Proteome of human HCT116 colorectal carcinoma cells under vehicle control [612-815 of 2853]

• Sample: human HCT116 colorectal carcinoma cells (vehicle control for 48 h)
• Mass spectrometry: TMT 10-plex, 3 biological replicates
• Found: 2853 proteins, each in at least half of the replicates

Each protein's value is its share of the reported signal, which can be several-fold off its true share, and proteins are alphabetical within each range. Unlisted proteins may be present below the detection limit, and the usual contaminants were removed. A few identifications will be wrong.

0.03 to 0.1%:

• ACADVL
• ACIN1
• ACTR2
• ACTR3
• ADAR
• AIMP1
• AK2
• AKR1A1
• ANXA4
• AP1G1
• AP2A1
• ARF4
• ARHGAP18
• ATP1B3
• BCLAF1
• BUB3
• BZW2
• CARS1
• CCAR2
• CD44
• CDC37
• CDK11B/CDK11A
• CHERP
• CLUH
• COPS2
• COTL1
• COX4I1
• COX5A
• CYCS
• DDT/DDTL
• DDX1
• DDX42
• DDX54
• DEK
• DHX30
• DNAJC7
• DNAJC8
• DSG2
• DTYMK
• EEF1E1
• EHD4
• EIF1AX/EIF1AY
• EIF3F
• EIF3G
• EIF3H
• EIF3J
• EIF4H
• EPB41L2
• ESYT1
• ETFA
• EWSR1
• FBL
• FH
• FKBP1A
• FTSJ3
• GDI1
• GLRX3
• GNB1
• GNL3
• HIBCH
• HM13
• HNRNPH3
• HPRT1
• IARS2
• IDH3A
• IGF2BP2
• KLC1
• LAMP1
• LAP3
• LASP1
• LMAN2
• LONP1
• LRBA
• MAGOHB/MAGOH
• MLEC
• MOV10
• MVP
• MYBBP1A
• MYO1B
• NACA
• NAP1L1
• NAP1L4
• NCBP1
• NDUFA4
• NDUFS1
• NHERF1
• NIFK
• NOLC1
• NRDC
• NSFL1C
• NUDT5
• NUP107
• NUP155
• OGA
• PAPSS1
• PDP1
• PFKM
• PMPCB
• PNP
• PSMC3
• PSMD8
• RAB10
• RAB5C
• RAD23B
• RALY
• RBBP7
• RBM25
• RCC1
• RCN2
• RPA3
• RPL19
• RPL22
• RPL31
• RPL37A
• RPLP1
• RPS21
• RPS26/RPS26P11
• RPS28
• RRM2
• RRP12
• RTCB
• S100A6
• SARNP
• SART3
• SCP2
• SDHA
• SEC61A1
• SEPTIN11
• SEPTIN2
• SERPINB5
• SF3A3
• SLC16A3
• SLC1A5
• SMARCC1
• SMC1A
• SNRNP70
• SNRPA1
• SNU13
• SNX3
• SORD
• SRP72
• SRSF6
• SRSF9
• STAT1
• TAGLN2
• TOMM70
• TPD52
• TPM3
• TRMT10C
• TSN
• TTLL12
• TUBA1A/TUBA3D/TUBA3C/…
• TWF2
• TXNDC17
• UBAP2L
• UBE2I
• UBE2K
• UBE2V2
• UNC45A
• UQCRC2
• USO1
• VBP1
• VPS29
• VPS4B
• WDR3
• WDR36
• XRN2
• YWHAB

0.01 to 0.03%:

• ALYREF
• ANP32E
• ARPC4
• CDCP1
• CNDP2
• COPS6
• DCTN2
• DIS3
• DLAT
• DLD
• DNAJB11
• DNM2
• DPYSL2
• EIF4E
• HLA-C
• IDE
• KRR1
• MAPK1
• MTA2
• MTHFD2
• NAA50
• NOC2L
• NPLOC4
• PFKL
• POLR2B
• PSMB6
• RPA2
• RPS6KA1
• SF1
• SGPL1
• SLIRP
• SNRPD3
• SUB1
• U2SURP
• USP39
• XPNPEP1